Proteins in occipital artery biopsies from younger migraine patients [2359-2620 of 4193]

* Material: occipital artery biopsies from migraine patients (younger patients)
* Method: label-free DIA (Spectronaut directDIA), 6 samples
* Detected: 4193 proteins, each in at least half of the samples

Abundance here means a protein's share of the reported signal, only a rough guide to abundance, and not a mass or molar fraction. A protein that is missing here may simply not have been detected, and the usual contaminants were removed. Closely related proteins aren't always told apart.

* Transmembrane protein 177 (TMEM177): 11 ppm
* Proteasome subunit beta type-1 (PSMB1): 11 ppm
* Heme-binding protein 1 (HEBP1): 11 ppm
* Antigen peptide transporter 1 (TAP1): 11 ppm
* Intercellular adhesion molecule 1 (ICAM1): 11 ppm
* Glycosaminoglycan xylosylkinase (FAM20B): 11 ppm
* Large ribosomal subunit protein bL27m (MRPL27): 11 ppm
* DCC-interacting protein 13-beta (APPL2): 11 ppm
* Complement component C8 alpha chain (C8A): 11 ppm
* Transportin-2 (TNPO2): 11 ppm
* Osteoclast-stimulating factor 1 (OSTF1): 11 ppm
* DNA repair nuclease/redox regulator APEX1 (APEX1): 11 ppm
* Adenylosuccinate lyase (ADSL): 11 ppm
* ADP-ribosyl cyclase/cyclic ADP-ribose hydrolase 1 (CD38): 11 ppm
* Chondroadherin (CHAD): 11 ppm
* Melanoma-derived growth regulatory protein (MIA): 11 ppm
* Estradiol 17-beta-dehydrogenase 11 (HSD17B11): 11 ppm
* 3'(2'),5'-bisphosphate nucleotidase 1 (BPNT1): 11 ppm
* Syntaxin-12 (STX12): 11 ppm
* Sorting nexin-27 (SNX27): 11 ppm
* Ubiquitin-protein ligase E3C (UBE3C): 11 ppm
* Adenosine 5'-monophosphoramidase HINT1 (HINT1): 11 ppm
* Protein arginine N-methyltransferase 1 (PRMT1): 11 ppm
* Calcyclin-binding protein (CACYBP): 11 ppm
* Serine/threonine-protein phosphatase 2A 56 kDa regulatory subunit delta isoform (PPP2R5D): 11 ppm
* Dynein axonemal heavy chain 2 (DNAH2): 11 ppm
* Sigma non-opioid intracellular receptor 1 (SIGMAR1): 11 ppm
* Glutaredoxin-like protein (C5orf63): 11 ppm
* Asparagine--tRNA ligase, cytoplasmic (NARS1): 11 ppm
* Coiled-coil domain-containing protein 3 (CCDC3): 11 ppm
* NPC intracellular cholesterol transporter 1 (NPC1): 11 ppm
* Deoxynucleoside triphosphate triphosphohydrolase SAMHD1 (SAMHD1): 11 ppm
* Adiponectin (ADIPOQ): 11 ppm
* Alpha-galactosidase A (GLA): 11 ppm
* Arginyl-tRNA--protein transferase 1 (ATE1): 11 ppm
* Bifunctional glutamate/proline--tRNA ligase (EPRS1): 11 ppm
* Calpain-5 (CAPN5): 11 ppm
* HLA class I histocompatibility antigen, alpha chain F (HLA-F): 11 ppm
* Disheveled-associated activator of morphogenesis 2 (DAAM2): 11 ppm
* Dedicator of cytokinesis protein 7 (DOCK7): 11 ppm
* Intermembrane lipid transfer protein VPS13A (VPS13A): 11 ppm
* Exportin-1 (XPO1): 11 ppm
* Methionyl-tRNA formyltransferase, mitochondrial (MTFMT): 11 ppm
* Tyrosine-protein phosphatase non-receptor type 6 (PTPN6): 11 ppm
* Cysteine-rich and transmembrane domain-containing protein 1 (CYSTM1): 11 ppm
* Kinesin-like protein KIF13B (KIF13B): 11 ppm
* Cytochrome b-245 chaperone 1 (CYBC1): 11 ppm
* Ezrin (EZR): 11 ppm
* Cytosolic purine 5'-nucleotidase (NT5C2): 11 ppm
* Selenoprotein M (SELENOM): 11 ppm
* Sorting nexin-6 (SNX6): 11 ppm
* Calcium-regulated heat-stable protein 1 (CARHSP1): 11 ppm
* Syntaxin-binding protein 1 (STXBP1): 11 ppm
* Complement C1q subcomponent subunit B (C1QB): 11 ppm
* ELKS/Rab6-interacting/CAST family member 1 (ERC1): 11 ppm
* Sorting nexin-12 (SNX12): 11 ppm
* Nuclear receptor-interacting protein 2 (NRIP2): 11 ppm
* Large ribosomal subunit protein uL22m (MRPL22): 11 ppm
* NADH-ubiquinone oxidoreductase chain 5 (MT-ND5): 11 ppm
* Matrix-remodeling-associated protein 7 (MXRA7): 11 ppm
* Mitochondrial amidoxime-reducing component 1 (MTARC1): 11 ppm
* SPARC (SPARC): 11 ppm
* Haloacid dehalogenase-like hydrolase domain-containing protein 2 (HDHD2): 11 ppm
* Alpha-mannosidase 2 (MAN2A1): 11 ppm
* Calcium-dependent secretion activator 1 (CADPS): 11 ppm
* Carbamoyl-phosphate synthase [ammonia], mitochondrial (CPS1): 11 ppm
* Left-right determination factor 2 (LEFTY2): 11 ppm
* Thioredoxin, mitochondrial (TXN2): 11 ppm
* Protein PBDC1 (PBDC1): 11 ppm
* 5'-nucleotidase domain-containing protein 2 (NT5DC2): 11 ppm
* Dystonin (DST): 11 ppm
* Rap1 GTPase-activating protein 2 (RAP1GAP2): 11 ppm
* RAF proto-oncogene serine/threonine-protein kinase (RAF1): 11 ppm
* Eukaryotic translation initiation factor 5 (EIF5): 11 ppm
* Protein transport protein Sec24D (SEC24D): 11 ppm
* ATP-dependent RNA helicase A (DHX9): 11 ppm
* Protein BRICK1 (BRK1): 11 ppm
* Fatty acid-binding protein 5 (FABP5): 11 ppm
* Serine/threonine-protein kinase TAO3 (TAOK3): 11 ppm
* Kinesin-like protein KIF1A (KIF1A): 11 ppm
* Tripartite motif-containing protein 72 (TRIM72): 10 ppm
* DnaJ homolog subfamily B member 6 (DNAJB6): 10 ppm
* Glutamate--cysteine ligase regulatory subunit (GCLM): 10 ppm
* Leucine-rich alpha-2-glycoprotein (LRG1): 10 ppm
* Acidic fibroblast growth factor intracellular-binding protein (FIBP): 10 ppm
* Xaa-Pro aminopeptidase 1 (XPNPEP1): 10 ppm
* Protein argonaute-3 (AGO3): 10 ppm
* Protein argonaute-1 (AGO1): 10 ppm
* Endoplasmic reticulum-Golgi intermediate compartment protein 2 (ERGIC2): 10 ppm
* Neprilysin (MME): 10 ppm
* Large ribosomal subunit protein uL2 (RPL8): 10 ppm
* Regulator of G-protein signaling 6 (RGS6): 10 ppm
* Probable non-functional immunoglobulin kappa variable 2D-24 (IGKV2D-24/IGKV2-24): 10 ppm
* 5'-3' exonuclease PLD3 (PLD3): 10 ppm
* ER membrane protein complex subunit 5 (MMGT1): 10 ppm
* Lysosome-associated membrane glycoprotein 2 (LAMP2): 10 ppm
* Sodium channel protein type 7 subunit alpha (SCN7A): 10 ppm
* Matrix metalloproteinase-23 (MMP23B): 10 ppm
* WASH complex subunit 4 (WASHC4): 10 ppm
* Collagen alpha-2(V) chain (COL5A2): 10 ppm
* Chaperone Ric-8A (RIC8A): 10 ppm
* Protein farnesyltransferase/geranylgeranyltransferase type-1 subunit alpha (FNTA): 10 ppm
* Proline-serine-threonine phosphatase-interacting protein 2 (PSTPIP2): 10 ppm
* Glutamyl-tRNA(Gln) amidotransferase subunit A, mitochondrial (QRSL1): 10 ppm
* Glutamyl aminopeptidase (ENPEP): 10 ppm
* Myosin light chain 4 (MYL4): 10 ppm
* AP-2 complex subunit alpha-2 (AP2A2): 10 ppm
* Signal transducer and activator of transcription 5B (STAT5B): 10 ppm
* Ras-related protein Rab-4A (RAB4A): 10 ppm
* 26S proteasome regulatory subunit 6B (PSMC4): 10 ppm
* Synaptotagmin-1 (SYT1): 10 ppm
* Tight junction protein 1 (TJP1): 10 ppm
* COP9 signalosome complex subunit 5 (COPS5): 10 ppm
* ATP-dependent clpX-like chaperone, mitochondrial (CLPX): 10 ppm
* Fatty acid CoA ligase Acsl3 (ACSL3): 10 ppm
* Sialin (SLC17A5): 10 ppm
* Nuclear factor 1 A-type (NFIA): 10 ppm
* GDP-fucose protein O-fucosyltransferase 2 (POFUT2): 10 ppm
* Serine/threonine-protein kinase PAK 2 (PAK2): 10 ppm
* Docking protein 2 (DOK2): 10 ppm
* Ficolin-1 (FCN1): 10 ppm
* Transport and Golgi organization protein 1 homolog (MIA3): 10 ppm
* Heat shock 70 kDa protein 13 (HSPA13): 10 ppm
* Twinfilin-2 (TWF2): 10 ppm
* Peptide deformylase, mitochondrial (PDF): 10 ppm
* NADH-ubiquinone oxidoreductase chain 4 (MT-ND4): 10 ppm
* DnaJ homolog subfamily B member 12 (DNAJB12): 10 ppm
* Latent-transforming growth factor beta-binding protein 4 (LTBP4): 10 ppm
* Secernin-3 (SCRN3): 9.9 ppm
* E3 UFM1-protein ligase 1 (UFL1): 9.9 ppm
* Protein kinase C delta type (PRKCD): 9.9 ppm
* Dehydrogenase/reductase SDR family member 1 (DHRS1): 9.9 ppm
* tRNA (guanine(10)-N(2))-methyltransferase TRMT11 (TRMT11): 9.9 ppm
* Glycerophosphocholine cholinephosphodiesterase ENPP6 (ENPP6): 9.9 ppm
* Probable ATP-dependent RNA helicase DDX6 (DDX6): 9.9 ppm
* Putative GTP-binding protein 6 (GTPBP6): 9.9 ppm
* E3 ubiquitin-protein ligase CBL-B (CBLB): 9.9 ppm
* Mitochondrial adenyl nucleotide antiporter SLC25A23 (SLC25A23): 9.8 ppm
* P-selectin (SELP): 9.8 ppm
* Formin-like protein 2 (FMNL2): 9.8 ppm
* Methylosome protein WDR77 (WDR77): 9.8 ppm
* Protein phosphatase Slingshot homolog 3 (SSH3): 9.8 ppm
* Small ribosomal subunit protein eS1 (RPS3A): 9.8 ppm
* Cytoplasmic protein NCK2 (NCK2): 9.8 ppm
* Methionine--tRNA ligase, cytoplasmic (MARS1): 9.8 ppm
* ATP-dependent RNA helicase DDX1 (DDX1): 9.8 ppm
* Phosphatidylglycerophosphatase and protein-tyrosine phosphatase 1 (PTPMT1): 9.8 ppm
* Metaxin-3 (MTX3): 9.8 ppm
* C-C motif chemokine 5 (CCL5): 9.7 ppm
* Serine/threonine-protein kinase OSR1 (OXSR1): 9.7 ppm
* Stathmin (STMN1): 9.7 ppm
* Inorganic pyrophosphatase (PPA1): 9.7 ppm
* C-Jun-amino-terminal kinase-interacting protein 4 (SPAG9): 9.7 ppm
* Peroxisomal acyl-coenzyme A oxidase 2 (ACOX2): 9.7 ppm
* Calcium-binding protein 39-like (CAB39L): 9.7 ppm
* Tetraspanin-4 (TSPAN4): 9.7 ppm
* NAD(+) hydrolase SARM1 (SARM1): 9.6 ppm
* Large ribosomal subunit protein uL29 (RPL35): 9.6 ppm
* DnaJ homolog subfamily B member 4 (DNAJB4): 9.6 ppm
* Interleukin enhancer-binding factor 3 (ILF3): 9.6 ppm
* Mitochondrial thiamine pyrophosphate carrier (SLC25A19): 9.6 ppm
* BAG family molecular chaperone regulator 2 (BAG2): 9.6 ppm
* Receptor-type tyrosine-protein phosphatase gamma (PTPRG): 9.6 ppm
* [F-actin]-monooxygenase MICAL2 (MICAL2): 9.6 ppm
* H(+)/Cl(-) exchange transporter 3 (CLCN3): 9.6 ppm
* Prefoldin subunit 6 (PFDN6): 9.5 ppm
* Large proline-rich protein BAG6 (BAG6): 9.5 ppm
* SLAM family member 5 (CD84): 9.5 ppm
* Hepatocyte growth factor-regulated tyrosine kinase substrate (HGS): 9.5 ppm
* BRISC complex subunit Abraxas 2 (ABRAXAS2): 9.5 ppm
* Mitochondrial adenyl nucleotide antiporter SLC25A25 (SLC25A25): 9.5 ppm
* Splicing factor 3A subunit 3 (SF3A3): 9.5 ppm
* Glutamate receptor ionotropic, delta-1 (GRID1): 9.4 ppm
* Anoctamin-1 (ANO1): 9.4 ppm
* Inactive N-acetylated-alpha-linked acidic dipeptidase-like protein 2 (NAALADL2): 9.4 ppm
* eIF5-mimic protein 1 (BZW2): 9.4 ppm
* Peripheral plasma membrane protein CASK (CASK): 9.4 ppm
* Probable ATP-dependent RNA helicase DDX28 (DDX28): 9.4 ppm
* Slit homolog 3 protein (SLIT3): 9.4 ppm
* Torsin-1B (TOR1B): 9.3 ppm
* Golgi-associated kinase 1B (GASK1B): 9.3 ppm
* Aldo-keto reductase family 1 member C2 (AKR1C2): 9.3 ppm
* Cathepsin B (CTSB): 9.3 ppm
* Large ribosomal subunit protein eL27 (RPL27): 9.3 ppm
* COP9 signalosome complex subunit 6 (COPS6): 9.3 ppm
* Consortin (CNST): 9.2 ppm
* Protein sel-1 homolog 1 (SEL1L): 9.2 ppm
* AP-1 complex subunit beta-1 (AP1B1): 9.2 ppm
* Prolyl endopeptidase (PREP): 9.2 ppm
* Glutamate--cysteine ligase catalytic subunit (GCLC): 9.2 ppm
* Cullin-1 (CUL1): 9.2 ppm
* Cullin-4B (CUL4B): 9.2 ppm
* Huntingtin (HTT): 9.2 ppm
* TBC1 domain family member 17 (TBC1D17): 9.2 ppm
* Vacuolar protein sorting-associated protein 18 homolog (VPS18): 9.2 ppm
* Mitochondrial potassium channel ATP-binding subunit (ABCB8): 9.2 ppm
* Spondin-1 (SPON1): 9.2 ppm
* Perilipin-3 (PLIN3): 9.2 ppm
* DNA helicase (A0A0C4DGG9): 9.1 ppm
* Proto-oncogene vav (VAV1): 9.1 ppm
* Cysteine-rich secretory protein LCCL domain-containing 2 (CRISPLD2): 9.1 ppm
* Zinc finger ZZ-type and EF-hand domain-containing protein 1 (ZZEF1): 9.1 ppm
* ADP-ribosylation factor-like protein 3 (ARL3): 9.1 ppm
* Protein unc-45 homolog A (UNC45A): 9.1 ppm
* Glycerol-3-phosphate phosphatase (PGP): 9.1 ppm
* RNA transcription, translation and transport factor protein (RTRAF): 9.1 ppm
* PAT complex subunit CCDC47 (CCDC47): 9 ppm
* Lysyl oxidase homolog 1 (LOXL1): 9 ppm
* Arfaptin-1 (ARFIP1): 9 ppm
* Dynactin subunit 6 (DCTN6): 9 ppm
* 5-taurinomethyluridine-[tRNA] synthase subunit MTO1, mitochondrial (MTO1): 9 ppm
* Translin (TSN): 9 ppm
* Tyrosine-protein phosphatase non-receptor type 1 (PTPN1): 9 ppm
* ATP synthase F(0) complex subunit j, mitochondrial (ATP5MJ): 9 ppm
* N-sulphoglucosamine sulphohydrolase (SGSH): 9 ppm
* Inositol 1,4,5-trisphosphate-gated calcium channel ITPR2 (ITPR2): 9 ppm
* Ras-related GTP-binding protein C (RRAGC/RRAGD): 8.9 ppm
* SHC-transforming protein 1 (SHC1): 8.9 ppm
* eIF5-mimic protein 2 (BZW1): 8.9 ppm
* Volume-regulated anion channel subunit LRRC8A (LRRC8A): 8.9 ppm
* Protein FAM185A (FAM185A): 8.9 ppm
* Reticulon-1 (RTN1): 8.9 ppm
* Galactose-3-O-sulfotransferase 4 (GAL3ST4): 8.9 ppm
* Divergent protein kinase domain 2A (DIPK2A): 8.9 ppm
* Thiosulfate:glutathione sulfurtransferase (TSTD1): 8.9 ppm
* Histone H1.10 (H1-10): 8.9 ppm
* Calcium homeostasis modulator protein 2 (CALHM2): 8.8 ppm
* Musculoskeletal embryonic nuclear protein 1 (MUSTN1): 8.8 ppm
* Arylsulfatase D (ARSD): 8.8 ppm
* Large ribosomal subunit protein mL66 (MRPS18A): 8.8 ppm
* Protein prune homolog 2 (PRUNE2): 8.8 ppm
* Protein phosphatase 1 regulatory subunit 12A (PPP1R12A): 8.8 ppm
* Cytochrome b5 (CYB5A): 8.8 ppm
* Thioredoxin-related transmembrane protein 2 (TMX2): 8.8 ppm
* Coenzyme Q-binding protein COQ10 homolog B, mitochondrial (COQ10B): 8.8 ppm
* Diphosphomevalonate decarboxylase (MVD): 8.8 ppm
* Bifunctional methylenetetrahydrofolate dehydrogenase/cyclohydrolase, mitochondrial (MTHFD2): 8.8 ppm
* Membrane cofactor protein (CD46): 8.8 ppm
* Zinc-alpha-2-glycoprotein (AZGP1): 8.8 ppm
* TBC1 domain family member 15 (TBC1D15): 8.8 ppm
* Large ribosomal subunit protein eL34 (RPL34): 8.8 ppm
* FAS-associated factor 2 (FAF2): 8.8 ppm
* Stalled ribosome sensor GCN1 (GCN1): 8.8 ppm
* Patatin-like phospholipase domain-containing protein 6 (PNPLA6): 8.8 ppm
* TNF receptor-associated factor 6 (TRAF6): 8.7 ppm
* Mitogen-activated protein kinase kinase kinase 5 (MAP3K5): 8.7 ppm
* Inactive heparanase-2 (HPSE2): 8.7 ppm
* Ubiquitin-like protein ISG15 (ISG15): 8.7 ppm
* Coatomer subunit beta (COPB1): 8.7 ppm
* GDP-L-fucose synthase (GFUS): 8.7 ppm
* Large ribosomal subunit protein uL22 (RPL17): 8.7 ppm
* Pre-mRNA-processing-splicing factor 8 (PRPF8): 8.7 ppm
* Serine/arginine-rich splicing factor 7 (SRSF7): 8.7 ppm
* Putative peptidyl-tRNA hydrolase PTRHD1 (PTRHD1): 8.7 ppm
* Transmembrane protein 70, mitochondrial (TMEM70): 8.7 ppm
* Heat shock protein 105 kDa (HSPH1): 8.7 ppm
* N-acylethanolamine-hydrolyzing acid amidase (NAAA): 8.7 ppm
* Leucine-rich repeat-containing protein 17 (LRRC17): 8.7 ppm
* Arf-GAP with Rho-GAP domain, ANK repeat and PH domain-containing protein 1 (ARAP1): 8.6 ppm
* Mitochondrial inner membrane protein OXA1L (OXA1L): 8.6 ppm
* Probable glutathione peroxidase 8 (GPX8): 8.6 ppm
* Aminoacyl tRNA synthase complex-interacting multifunctional protein 2 (AIMP2): 8.6 ppm